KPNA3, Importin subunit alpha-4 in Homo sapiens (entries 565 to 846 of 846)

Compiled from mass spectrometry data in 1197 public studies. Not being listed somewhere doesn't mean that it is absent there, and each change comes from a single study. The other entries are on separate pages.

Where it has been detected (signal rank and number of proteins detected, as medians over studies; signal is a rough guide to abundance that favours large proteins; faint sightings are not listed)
low-density neutrophils | no. 1800 of 3200 (1 study)
umbilical cord blood | no. 1400 of 2200 (1 study)
22Rv1 cells | no. 2200 of 5100 (8 studies, middle half 1700 to 2800)
peripheral blood leukocytes | no. 2000 of 4100 (1 study)
breast tumor | no. 2100 of 4700 (4 studies, 1900 to 2900)
Calu-3 cells (Homo sapiens with Severe acute respiratory syndrome coronavirus 2) | no. 2700 of 7400 (4 studies, 2200 to 3800)
OCI-AML3 cells | no. 2100 of 4300 (3 studies, 1400 to 2300)
colon mucosa | no. 1900 of 3700 (4 studies, 990 to 2600)
hepatocyte spheroids | no. 1800 of 3200 (3 studies, 1300 to 1800)
ACHN cells | no. 1800 of 3400 (1 study)
UPMM3 cells | no. 1800 of 3200 (1 study)
HEL cells | no. 2300 of 5500 (1 study)
Capan-2 cells | no. 1900 of 3700 (2 studies, 1100 to 2700)
memory T cells | no. 2300 of 5500 (1 study)
blood | no. 1800 of 3400 (1 study)
LNCaP cells | no. 2500 of 6100 (6 studies, 1500 to 3100)
neuroepithelial stem cells | no. 1800 of 3200 (1 study)
stem cell-derived islets | no. 2200 of 4700 (1 study)
iPSC-derived astrocytes (Homo sapiens with JC polyomavirus) | no. 2800 of 7600 (1 study)
2102Ep cells | no. 1800 of 3200 (1 study)
MUTZ-3 cells | no. 2100 of 4200 (1 study)
MRC-5 cells (Homo sapiens with Simian adenovirus Y25 with Severe acute respiratory syndrome coronavirus 2) | no. 2400 of 5900 (1 study)
NUGC-4 cells | no. 1500 of 2300 (1 study)
oral squamous cell carcinoma | no. 2200 of 4600 (1 study)
A549-hACE2 cells (Homo sapiens with Severe acute respiratory syndrome coronavirus 2) | no. 2600 of 6700 (1 study)
colon | no. 2200 of 4800 (3 studies, 1700 to 3000)
monocyte-derived mature dendritic cells (Homo sapiens with Human alphaherpesvirus 1) | no. 2000 of 3900 (1 study)
A549 cells (Homo sapiens with Simian adenovirus Y25 with Severe acute respiratory syndrome coronavirus 2) | no. 2600 of 6400 (1 study)
HSC-6 cells | no. 1800 of 3200 (1 study)
temporal lobe | no. 2000 of 3800 (1 study)
paraganglioma | no. 1900 of 3500 (1 study)
MCF7 and T47D cells | no. 2800 of 7400 (1 study)
lung | no. 2500 of 5800 (5 studies, 1300 to 3300)
heart | no. 2100 of 4300 (2 studies, 1500 to 2700)
thoracic aorta | no. 2700 of 6800 (1 study)
left atrium | no. 2400 of 5300 (1 study)
cultured adipocytes | no. 2500 of 6000 (1 study)
brown adipocytes | no. 1800 of 3100 (1 study)
iPSC-derived dopaminergic neurons | no. 3100 of 8800 (1 study)
imBMEP-A cells | no. 1900 of 3500 (1 study)
451Lu cells | no. 2100 of 4000 (1 study)
naive T cells | no. 2400 of 5400 (1 study)
kidney tubules | no. 2300 of 5000 (1 study)
PeTa cells | no. 2000 of 3700 (1 study)
UPMM2 cells | no. 1800 of 3000 (1 study)
QH cells | no. 2000 of 3500 (1 study)
A549 cells (Homo sapiens with Severe acute respiratory syndrome coronavirus 2) | no. 2500 of 5500 (2 studies, 1700 to 3200)
UPMD2 cells | no. 1900 of 3200 (1 study)
cardiac fibroblasts | no. 1900 of 3200 (2 studies, 1500 to 2200)
liver | no. 2300 of 4800 (16 studies, middle half 2000 to 2900)
frontal cortex | no. 2100 of 3900 (4 studies, 1800 to 2900)
OMM2.3 cells | no. 1900 of 3300 (1 study)
vertebra | no. 2500 of 5700 (1 study)
AsPC-1 cells | no. 2100 of 4000 (3 studies, 1700 to 3100)
olfactory neuroepithelial cells | no. 1800 of 2900 (1 study)
SK-N-BE(2)-C cells | no. 2300 of 4700 (1 study)
anus | no. 1700 of 2600 (1 study)
A549-hACE2 cells | no. 2800 of 6700 (1 study)
Calu-3 cells | no. 2900 of 7400 (2 studies, 2800 to 3000)
SW480 and SW620 cells | no. 2000 of 3700 (1 study)
3D bone model | no. 2000 of 3300 (1 study)
brain | no. 2400 of 4900 (4 studies, 1400 to 2700)
pelvis | no. 2500 of 5400 (1 study)
parietal cortex | no. 2100 of 3700 (1 study)
macrophages | no. 2100 of 3900 (1 study)
1BR3-hTERT cells | no. 2900 of 7400 (1 study)
occipital cortex | no. 2100 of 3800 (1 study)
brainstem organoids | no. 1900 of 3000 (1 study)
HPAC cells | no. 2200 of 4300 (2 studies, 1200 to 3300)
pericytes | no. 2800 of 6500 (1 study)
BT-474 cells | no. 2600 of 5800 (4 studies, 1200 to 2900)
RERF-LC-KJ cells | no. 2000 of 3300 (1 study)
astrocytes (Homo sapiens with Human immunodeficiency virus 1 with Severe acute respiratory syndrome coronavirus 2) | no. 2600 of 5600 (1 study)
pancreatic neuroendocrine neoplasm | no. 2900 of 7000 (1 study)
carotid atherosclerotic plaque | no. 2300 of 4400 (1 study)
midbrain organoids | no. 2300 of 4400 (2 studies, 600 to 4000)
K029A cells | no. 2800 of 6600 (1 study)
ECRF24 cells | no. 2000 of 3300 (1 study)
sonicate fluid | no. 1800 of 2700 (1 study)
honeycomb cyst airway | no. 2100 of 3500 (1 study)
astrocytes (Homo sapiens with Severe acute respiratory syndrome coronavirus 2) | no. 2600 of 5600 (1 study)
brainstem | no. 2200 of 4000 (1 study)
blood neutrophils | no. 2200 of 4100 (5 studies, 1700 to 3000)
luminal progenitor cells | no. 2700 of 5800 (1 study)
BxPC-3 cells | no. 2000 of 3300 (3 studies, 1400 to 2000)
platelets | no. 2100 of 3500 (3 studies, 1100 to 2400)
Hep3B2.1-7 cells | no. 2900 of 6600 (1 study)
pericytes (Homo sapiens with Human immunodeficiency virus 1 with Severe acute respiratory syndrome coronavirus 2) | no. 2900 of 6500 (1 study)
regulatory T cells | no. 2000 of 3100 (1 study)
SCC-25 cells | no. 2000 of 3300 (1 study)
amniotic fluid cells | no. 1900 of 2700 (1 study)
cerebellum | no. 2200 of 3800 (2 studies, 2000 to 2400)
Hs 578T cells | no. 2700 of 5600 (2 studies, 2400 to 2900)
right atrium | no. 2600 of 5200 (2 studies, 2500 to 2700)
diffuse intrinsic pontine glioma cells | no. 2100 of 3300 (1 study)
neutrophils | no. 2000 of 3000 (3 studies, 1600 to 2600)
mature monocyte-derived dendritic cells (Homo sapiens with human herpesvirus 1) | no. 2200 of 3800 (1 study)
MKL-1 cells (Homo sapiens with Merkel cell polyomavirus) | no. 2300 of 3900 (1 study)
pancreatic islets | no. 2600 of 5200 (2 studies, 2500 to 2800)
CD8+ T cell clones | no. 1900 of 2800 (1 study)
PEO1 cells | no. 2900 of 6300 (1 study)
LNCaP AI cells | no. 3000 of 6700 (1 study)
thyroid gland | no. 2400 of 4100 (2 studies, 2300 to 2400)
conventional CD4+ T cells | no. 2000 of 3000 (1 study)
pancreatic tumor epithelium | no. 2100 of 3200 (1 study)
motor cortex | no. 2000 of 3000 (1 study)
craniopharyngioma | no. 2200 of 3600 (1 study)
HFF cells infected with parasites (Toxoplasma gondii with Homo sapiens) | no. 2300 of 4000 (1 study)
pericytes (Homo sapiens with Severe acute respiratory syndrome coronavirus 2) | no. 3000 of 6500 (1 study)
spleen | no. 2100 of 3200 (1 study)
OCI-Ly1 cells | no. 3300 of 7900 (1 study)
OV231 cells | no. 3200 of 7200 (1 study)
acute myeloid leukemia cells | no. 2500 of 4300 (1 study)
OVSAHO cells | no. 2700 of 5000 (1 study)
low-grade serous ovarian carcinoma cell lines | no. 2800 of 5500 (1 study)
THP-1 cells (Homo sapiens with Mycobacterium marinum) | no. 2100 of 3100 (1 study)
KBM-7 cells | no. 3300 of 7500 (1 study)
CD3+ T cells | no. 2100 of 3100 (1 study)
glioblastoma primary cells | no. 2200 of 3200 (1 study)
exocrine pancreas | no. 3200 of 6700 (1 study)
pleura | no. 2900 of 5500 (1 study)
monocytes | no. 2300 of 3400 (2 studies, 1900 to 2700)
SK-N-BE(2) cells (Homo sapiens with Human alphaherpesvirus 3) | no. 2900 of 5600 (1 study)
NCI-H929 cells | no. 3700 of 8500 (1 study)
synovial membrane | no. 3300 of 7000 (1 study)
melanoma | no. 3100 of 6100 (2 studies, 2200 to 4000)
DKFZ-BT66 cells | no. 3100 of 5700 (1 study)
HCCLM3 cells | no. 3100 of 5800 (1 study)
AML blasts | no. 3100 of 5800 (2 studies, 1800 to 4400)
transplanted colon organoids | no. 3400 of 6700 (1 study)
rectal cancer | no. 2600 of 4000 (1 study)
THP-1 macrophages (Homo sapiens with Vaccinia virus) | no. 3500 of 7200 (1 study)
2-cell embryo | no. 3300 of 6100 (1 study)
chronic lymphocytic leukemia cells | no. 2600 of 3800 (3 studies, 2100 to 3000)
Huh7 cells (Homo sapiens with MERS coronavirus) | no. 3600 of 6900 (1 study)
skull | no. 3100 of 5100 (1 study)
NCI-H660 cells | no. 4200 of 9500 (1 study)
SW1990 cells | no. 3700 of 7000 (1 study)
valve interstitial cells | no. 3800 of 7600 (1 study)
D283 Med cells | no. 4400 of 9600 (1 study)
pancreatic tumor | no. 4100 of 8200 (2 studies, 3800 to 4400)
fibroblasts (Homo sapiens with Murine respirovirus) | no. 4000 of 7300 (1 study)
kidney | no. 3500 of 5400 (2 studies, 3100 to 3800)
GSC456 glioblastoma stem cells | no. 4000 of 7000 (1 study)
VCaP cells | no. 3800 of 6300 (2 studies, 3200 to 4300)
bone marrow mesenchymal stem cells | no. 3500 of 5500 (2 studies, 2600 to 4400)
TEX cells | no. 4000 of 6800 (1 study)
kidney tubulointerstitium | no. 4400 of 6800 (1 study)
exocrine pancreas parenchyma | no. 4100 of 5900 (1 study)
retinal pigment epithelium | no. 4500 of 7100 (1 study)
colon goblet cells | no. 4500 of 6800 (1 study)
metastatic pancreatic ductal adenocarcinoma tumor | no. 4600 of 7000 (1 study)
cervical squamous cell carcinoma cells | no. 4400 of 6300 (1 study)
osteoblasts | no. 4700 of 7100 (1 study)
giant cell tumor of bone cells | no. 4800 of 7000 (1 study)

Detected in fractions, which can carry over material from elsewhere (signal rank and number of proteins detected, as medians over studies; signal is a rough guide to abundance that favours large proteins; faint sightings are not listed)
IMR-90 cells, insoluble fraction | no. 580 of 7300 (1 study)
pancreatic cancer cell lines, nucleus | no. 440 of 2800 (1 study)
SHEP21N cells, membranes | no. 470 of 3200 (1 study)
HEK293 cells, Sarkosyl-soluble fraction | no. 540 of 3300 (1 study)
HEK293 cells, cytosol | no. 570 of 3500 (1 study)
naive pluripotent stem cells, chromatin | no. 730 of 5600 (1 study)
BEAS-2B cells, nucleus | no. 630 of 3600 (1 study)
IMR-90 cells, soluble fraction | no. 900 of 7100 (1 study)
Jurkat cells, extracellular vesicles | no. 730 of 4600 (1 study)
T128 cells, cell surface | no. 600 of 2800 (1 study)
WI-26 fibroblasts, culture medium | no. 520 of 2000 (1 study)
MDA-MB-231 cells, nucleus | no. 820 of 4600 (1 study)
BEAS-2B cells, cytoplasm | no. 760 of 3800 (1 study)
iPSC-derived cardiac fibroblast matrix, decellularized extracellular matrix | no. 970 of 5700 (1 study)
NGP cells, plasma membrane | no. 960 of 5500 (1 study)
SU-DHL-5 cells, chromatin | no. 770 of 3400 (1 study)
BLaER1 cells, chromatin | no. 960 of 4800 (1 study)
NB-EBC1 cells, plasma membrane | no. 990 of 5000 (1 study)
fibroblasts, cytosol | no. 1100 of 6100 (1 study)
fibroblasts, cytosol (Homo sapiens with Murine respirovirus) | no. 1100 of 5900 (1 study)
HEK293T cells, microsomes | no. 1200 of 6400 (1 study)
PC-3 cells, extracellular vesicles | no. 910 of 3600 (1 study)
cerebral cortex, microvessels | no. 1200 of 6100 (1 study)
HCT116 cells, nucleus | no. 950 of 3500 (2 studies, 550 to 1300)
HEK293F cells, cytoplasm | no. 1300 of 5700 (1 study)
HEK293F cells, nucleus | no. 1200 of 5100 (1 study)
16HBE14o- cells, microvesicles | no. 1100 of 3800 (1 study)
MDA-MB-231 cells, cytosol | no. 1200 of 4200 (1 study)
neuroblastoma xenograft, plasma membrane | no. 1300 of 4400 (1 study)
rhabdomyosarcoma cells, membranes | no. 1300 of 4500 (1 study)

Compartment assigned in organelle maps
cytosol | U2OS cells, NCI-H2009 cells, Flp-In 293 cells, HFFF2 cells, HEK293 cells, SGBS adipocytes, iNeurons, iPSC-CMs, CFBE41o- cells, A549 cells
cytoplasm | MRC-5 cells, fibroblasts, liver
cytosol, including cytoskeleton | HCC827 cells, MCF7 cells, NCI-H322 cells, U251 cells

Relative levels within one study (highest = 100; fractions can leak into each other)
BT-549 cells 100, HCC1187 cells 91, HCC1954 cells 84, SK-BR-3 cells 76, down to HCC1937 cells 49
BT-549 cells 100, MDA-MB-453 cells 80, HCC1599 cells 73, MDA-MB-231 cells 68, down to HCC1937 cells 47
BV-173 cells cell surface 100, RS4;11 cells cell surface 84, SUP-B15 cells cell surface 75, REH cells cell surface 67, down to SEM cells cell surface 38
U-937 cells 100, PL-21 cells 82, SD-1 cells 81, PLB-985 cells 76, down to Mono-Mac-6 cells 34
KYSE-270 cells 100, SU.86.86 cells 43, COR-L24 cells 34, TT cells 31
foreskin fibroblasts 100, embryonic stem cells 88, 2102Ep cells 41
HuH-6 cells 100, HepG2 cells 55, HLE cells 51, HLF cells 50, down to Hep3B cells 19
SK-MEL-147 cells 100, BLM cells 94, Jurkat cells 75, MCF7 cells 71, down to K562 cells 17
MIA PaCa-2 cells 100, AsPC-1 cells 54, HPAC cells 43, SW1990 cells 35, down to Panc 10.05 cells 20
U2OS cells 100, HepG2 cells 70, RKO cells 57, Jurkat cells 38, down to GAMG cells 11
Huh-6 cells 100, PH5CM-LTb1 cells 65, PH5CH-LTm cells 64, HepG2 cells 55, down to Hep3B cells 19
GIN31 cells 100, GIN28 cells 46, astrocytes 38, GIN8 cells 38
ES-2 cells 100, SK-OV-3 cells 91, IGROV1 cells 75, KURAMOCHI cells 70, down to OVSAHO cells 18
fractions of MDA-MB-231 cells: blebbisomes 100, motile vesicles 74, large extracellular vesicles 59, small extracellular vesicles 35

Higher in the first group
human 22Rv1 prostate cancer cells; PeS-9 (4 µM, 48 h) vs DMSO vehicle: quantified only in PeS-9 48 h (n=3)
primary B cells isolated from human peripheral blood and cultured; EBV infection (4 days) vs uninfected: 2.2-fold (n=3)
primary B cells isolated from human peripheral blood and cultured; EBV infection (7 days) vs uninfected: 2.3-fold (n=3)
primary B cells isolated from human peripheral blood and cultured; EBV infection (14 days) vs uninfected: 2.4-fold (n=3)
human Calu-3 cells; SARS-CoV-2 infection (24 h) vs mock: 1.3-fold (n=3)
primary chronic lymphocytic leukemia B cells from peripheral blood of patients, cultured ex vivo; 96 h after BCR stimulation vs before stimulation: 1.7-fold (n=6)
colon tissue from colorectal cancer patients; colorectal cancer tumor vs adjacent normal tissue: 1.6-fold (n=45)
lysosomes purified from human HEK293T cells; LYSET knockout vs wild type: 2.6-fold (n=3)
differentiated human HepaRG hepatocyte-like cells; middle-dose deoxynivalenol vs DMSO vehicle: 1.5-fold (n=4)
human induced pluripotent stem cells undergoing hepatogenic differentiation; day 12 of hepatogenic differentiation vs day 0 undifferentiated: 1.9-fold (n=4)
human induced pluripotent stem cells undergoing hepatogenic differentiation; day 12 of HC3X differentiation vs day 0 undifferentiated: 2.3-fold (n=4)
human induced pluripotent stem cells undergoing hepatogenic differentiation; day 20 of HC3X differentiation vs day 0 undifferentiated: 1.7-fold (n=4)
human HT-29 colorectal adenocarcinoma cells; 50 µM mitragynine (24 h) vs DMSO vehicle: 1.8-fold (n=5)
induced hepatocytes differentiated from human iPSCs in culture vs human induced pluripotent stem cells; induced hepatocytes vs iPSCs, both control: 1.6-fold (n=5)
human iPSC-derived cardiomyocytes; day 60 vs day 5 of maturation, cTnC D65A mutant: 2.6-fold (n=3)
human Ff-I01 iPSCs differentiated into hepatocyte-like cells in 2D culture; day 17 of differentiation vs day 0 iPSCs: 1.4-fold (n=2)
human Ff-I01 iPSCs differentiated into hepatocyte-like cells in 2D culture; day 21 of differentiation vs day 0 iPSCs: 2.3-fold (n=3)
human MDA-MB-435 cells; CPYPP (10 µM, 24 h) vs untreated: 1.6-fold (n=2)
formalin-fixed paraffin-embedded pancreas tissue from people; pancreatoblastoma vs normal: 3.4-fold (n=9)
formalin-fixed paraffin-embedded pancreas tissue from people; pancreatic ductal adenocarcinoma vs normal: 2.3-fold (n=9)
formalin-fixed paraffin-embedded pancreas tissue from people; pancreatoblastoma vs acinar cell carcinoma: 2.1-fold (n=10)
single human PC3 prostate cancer cells; cisplatin-induced drug-resistant cells vs parental: 3.6-fold (n=72)
laser-microdissected cells from formalin-fixed prostate tissue of a patient with signet ring cell carcinoma; signet ring carcinoma cells vs non-cancerous epithelial cells: 1.9-fold (n=3)
human induced pluripotent stem cell-derived retinal pigment epithelium monolayers; 12 h after enzymatic dissociation vs undissociated monolayer: 1.4-fold (n=3)
human induced pluripotent stem cell-derived retinal pigment epithelium monolayers; 48 h after enzymatic dissociation vs undissociated monolayer: 1.7-fold (n=3)
full-thickness skin biopsies from leg wounds of healthy older adults; 2 days after wounding vs 1 day after wounding: 1.4-fold (n=14)
full-thickness skin biopsies from leg wounds of healthy older adults; 7 days after wounding vs 1 day after wounding: 1.3-fold (n=14)
human SUM159 breast cancer cells; MZ1-resistant vs parental: 1.9-fold (n=4)

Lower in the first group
human 22Rv1 prostate cancer cells vs human RWPE-1 benign prostate epithelial cells; 22Rv1 prostate cancer cells vs benign RWPE-1 cells, both in MEM: 1.6-fold (n=3)
migrasomes purified from human 786-O renal carcinoma cells; ITM2B knockdown vs control: 1.6-fold (n=3)
primary human brain microvascular endothelial cells; paraquat (100 µM, 24 h) vs untreated: 2-fold (n=3)
human CD4+ T cells infected in vitro with wild-type HIV-1; tazemetostat vs DMSO, wild-type HIV-1 infection: 1.7-fold (n=6)
human neocortex-derived neuroepithelial stem cell cultures; 120 days of differentiation vs undifferentiated stem cells: 1.6-fold (n=2)
embryoid bodies differentiated from human HS980 embryonic stem cells vs human HS980 embryonic stem cells; embryoid body differentiation vs undifferentiated stem cells: 1.4-fold (n=3)
human GSC456 glioblastoma stem cells; YRDC knockdown vs control knockdown, both in high threonine medium: 1.4-fold (n=4)
human imBMEP-A immortalized bone marrow erythroid progenitor cells; day 7 vs day 0 of differentiation: 2.7-fold (n=8)
H9 human embryonic stem cells differentiating into induced neurons by NGN2 induction; day 4 vs day 0 of neuronal differentiation: 1.3-fold (n=2)
H9 human embryonic stem cells differentiating into induced neurons by NGN2 induction; day 6 vs day 0 of neuronal differentiation: 1.4-fold (n=2)
H9 human embryonic stem cells differentiating into induced neurons by NGN2 induction; day 8 vs day 0 of neuronal differentiation: 1.4-fold (n=2)
H9 human embryonic stem cells differentiating into induced neurons by NGN2 induction; day 10 vs day 0 of neuronal differentiation: 1.4-fold (n=2)
human iPSC-derived cells carrying doxycycline-inducible NGN2, cultured feeder-free; day 7 of neuronal induction vs undifferentiated iPSCs: 1.6-fold (n=3)
human Ff-I01 iPSCs differentiated into hepatocyte-like cells in 2D culture; day 7 of differentiation vs day 0 iPSCs: 1.6-fold (n=3)
human Ff-I01 iPSCs differentiated into hepatocyte-like cells in 2D culture; day 9 of differentiation vs day 0 iPSCs: 1.4-fold (n=3)
human K562 cells with SNORD91A gene inactivated; PMA vs untreated, in SNORD91A-inactivated cells: 1.6-fold (n=4)
immortalized human KM155C25 skeletal muscle satellite cells; differentiation day 2 (48 h) vs proliferating myoblasts (day -1): 1.4-fold (n=3)
immortalized human KM155C25 skeletal muscle satellite cells; differentiation day 3 (72 h) vs proliferating myoblasts (day -1): 1.3-fold (n=3)
human LNCaP prostate cancer cells vs human RWPE-1 benign prostate epithelial cells; LNCaP prostate cancer cells vs benign RWPE-1 cells, both in MEM: 2-fold (n=3)
extracellular vesicles secreted by human MOLM-14 acute myeloid leukemia cells; 100 nM crenolanib vs DMSO control: 2-fold (n=3)
extracellular vesicles secreted by human MOLM-14 acute myeloid leukemia cells; 10 nM crenolanib plus 50 nM HPI-1 vs DMSO control: 1.6-fold (n=3)
pancreatic cells differentiated in vitro from human embryonic stem cell line HUES8; day 59 duct-like organoids vs day 13 pancreatic progenitors: 1.3-fold (n=3)
in vitro differentiated human SGBS adipocytes; 10 µM TCBPA vs DMSO (8 days): 1.6-fold (n=4)
formalin-fixed paraffin-embedded testis biopsies from men with azoospermia; Sertoli cell only syndrome vs obstructive azoospermia with normal spermatogenesis: 1.6-fold (n=9)
human WI-38 fibroblast cells; aging vs control: 1.6-fold

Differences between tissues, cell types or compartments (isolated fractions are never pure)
Homo sapiens; embryonal carcinoma cells vs foreskin fibroblasts: 2.3-fold lower (n=3)
Homo sapiens A549 cells; late vs early endosomes, infected without amphotericin B: 1.5-fold higher (n=3)
Homo sapiens cultured cells; nucleus vs cytoplasm in mock-infected cells: 3.2-fold higher (n=4)
laser-capture microdissected formalin-fixed lung tissue from humans; epithelium overlying fibroblastic foci vs IPF alveoli: 2.9-fold lower (n=11)
laser-capture microdissected formalin-fixed lung tissue from humans; fibroblastic foci vs IPF alveoli: 12-fold lower (n=12)
Homo sapiens; fibroblasts vs iPSCs: 1.4-fold higher (n=3)
Homo sapiens; HT-29 cells vs iPSCs: 1.4-fold higher (n=3)
extracellular vesicles from conditioned medium of human Jurkat cells; 100,000 g pellet vs 10,000 g pellet: 2.8-fold lower (n=3)
Homo sapiens; KURAMOCHI vs OVSAHO cells: 3.8-fold higher (n=6)
Homo sapiens; KURAMOCHI vs CAOV3 cells: 2.1-fold higher (n=6)
Homo sapiens; liver sinusoidal endothelial cells vs hepatocytes: 1.7-fold higher (n=3)
extracellular vesicles from human MDA-MB-231 breast cancer cells; MoVes vs small EVs: 2.2-fold higher (n=3)
human neural stem cells; nucleus vs whole cell input: 1.6-fold higher (n=4)

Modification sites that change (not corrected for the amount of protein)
S56 phosphorylation (O00505): human retinal pigment epithelial cells; USP7 inhibitor (2 h) vs untreated: 2-fold higher (n=3)
S56 phosphorylation (O00505): human retinal pigment epithelial cells; USP7 inhibitor (4 h) vs untreated: 2.2-fold higher (n=2)
S56 phosphorylation (O00505): human retinal pigment epithelial cells; okadaic acid vs untreated: 2.2-fold higher (n=3)
S56 phosphorylation (O00505): human U251 glioblastoma cells; 10 µM ALGERNON (72 h) vs untreated: 1.6-fold higher (n=4)
S6 phosphorylation (O00505): human PANC-1 pancreatic carcinoma cells; vvDD-IL2 vaccinia virus infection vs mock: 1.5-fold higher (n=4)
S6 phosphorylation (O00505): human retinal pigment epithelial cells; okadaic acid vs untreated: 1.7-fold higher (n=3)
S60 phosphorylation (O00505): washed blood platelets from healthy adult volunteers; CRP-XL (10 µg/ml, 5 min) vs resting: 1.4-fold lower (n=5)
S60 phosphorylation (O00505): human D425 medulloblastoma cells; bFGF (50 ng/ml, 5 min) vs PBS, both with DMSO pretreatment: 1.3-fold lower (n=3)
S60 phosphorylation (O00505): human D425 medulloblastoma cells; bFGF (50 ng/ml, 5 min) vs PBS, both with Prostetin pretreatment: 1.3-fold lower (n=3)
S60 phosphorylation (O00505): human retinal pigment epithelial cells; USP7 inhibitor (2 h) vs untreated: 1.5-fold higher (n=3)
S60 phosphorylation (O00505): human retinal pigment epithelial cells; USP7 inhibitor (4 h) vs untreated: 1.5-fold higher (n=2)
S60 phosphorylation (O00505): human retinal pigment epithelial cells; okadaic acid vs untreated: 1.5-fold higher (n=3)
S60 phosphorylation (O00505): differentiated human SGBS adipocytes at day 12; 2 µM rosiglitazone vs solvent control: 1.9-fold higher (n=4)
S60 phosphorylation (O00505): human SW837 colorectal cancer cells; MRTX1257 (72 h) vs DMSO: 1.8-fold lower (n=4)